# Felis catus PSMB7 Proteasome subunit beta

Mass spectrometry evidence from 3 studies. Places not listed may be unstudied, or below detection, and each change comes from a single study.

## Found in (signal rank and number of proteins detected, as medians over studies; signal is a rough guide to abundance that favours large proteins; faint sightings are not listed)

skeletal muscle; no. 570 of 2100 (1 study)
connective tissue; no. 590 of 1800 (1 study)
blood serum; no. 700 of 1600 (1 study)
oocytes; no. 1500 of 3200 (1 study)